Title: GRDP1 – Glycine-rich domain-containing protein 1, Arabidopsis thaliana

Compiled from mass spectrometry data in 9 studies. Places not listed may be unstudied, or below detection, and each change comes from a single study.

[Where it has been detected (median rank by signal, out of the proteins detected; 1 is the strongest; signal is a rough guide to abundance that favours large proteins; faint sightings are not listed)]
* root  #2600 of 7100 (4 studies, 1900 to 5100)
* cultured cells  #2900 of 5100 (2 studies, 2200 to 3500)

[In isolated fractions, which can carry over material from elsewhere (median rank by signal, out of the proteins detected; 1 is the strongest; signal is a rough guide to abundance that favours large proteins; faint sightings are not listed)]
* cultured cells, clathrin-coated vesicles  #830 of 3400 (1 study)

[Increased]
* Arabidopsis thaliana suspension cell cultures | phosphate vs phosphate-starved | 1.8x (n=4)
* Arabidopsis thaliana suspension cell cultures | phosphate vs phosphite | 2.4x (n=4)

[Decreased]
* Arabidopsis thaliana cell suspension cultures | light-grown vs dark-grown | quantified only in dark (n=4)

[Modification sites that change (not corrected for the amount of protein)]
* K311 ubiquitination (K-ε-GG) (Q9ZQ47): 10-day-old Arabidopsis thaliana seedlings | dexamethasone (10 µM, 6 h, VND7 induction) vs mock, in VND7-VP16-GR line | 1.5x higher (n=4)
* K450 ubiquitination (K-ε-GG) (Q9ZQ47): 10-day-old Arabidopsis thaliana seedlings | dexamethasone (10 µM, 6 h, VND7 induction) vs mock, in VND7-VP16-GR line | 2.4x higher (n=4)